## CELE_D2005.4 (TPR_REGION domain-containing protein) in Caenorhabditis elegans

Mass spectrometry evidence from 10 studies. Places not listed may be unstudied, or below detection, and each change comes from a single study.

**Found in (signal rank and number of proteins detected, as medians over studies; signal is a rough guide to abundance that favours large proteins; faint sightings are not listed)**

- gonad; no. 1500 of 2500 (1 study)
- whole body; no. 2400 of 5100 (2 studies, 2100 to 2800)
- whole animal; no. 2800 of 5500 (2 studies, 2800 to 2900)
- whole organism; no. 2800 of 4900 (2 studies, 2400 to 3200)
- young adult; no. 3300 of 4900 (1 study)

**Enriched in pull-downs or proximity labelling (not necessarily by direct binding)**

- streptavidin pull-downs of biotinylated proteins from whole Caenorhabditis elegans animals | DAF-16::TurboID pull-down vs control line pull-down, wild-type background | 140x (n=3)
- streptavidin pull-downs of biotinylated proteins from whole Caenorhabditis elegans animals | DAF-16::TurboID pull-down in daf-2(e1370) vs control line pull-down | 160x (n=3)
- TurboID proximity-labelling pull-downs from adult Caenorhabditis elegans | TurboID::PRG-1 pull-down vs TurboID::PIE-1 3'UTR control | 8.8x (n=3)